# lysS Lysine--tRNA ligase, Cupriavidus necator [Q0KCG3]

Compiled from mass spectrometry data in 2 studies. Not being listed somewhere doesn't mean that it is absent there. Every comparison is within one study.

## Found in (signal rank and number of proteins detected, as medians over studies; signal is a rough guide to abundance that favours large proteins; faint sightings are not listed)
  cultured cells [#550 of 3100 (2 studies, 270 to 830)]

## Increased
  dilution rate 0.25 per h vs 0.05 per h, both fructose-limited [Cupriavidus necator H16 cells from substrate-limited chemostats]: 2.1x (n=4)
  dilution rate 0.25 per h vs 0.05 per h, both formate-limited [Cupriavidus necator H16 cells from substrate-limited chemostats]: 2.8x (n=4)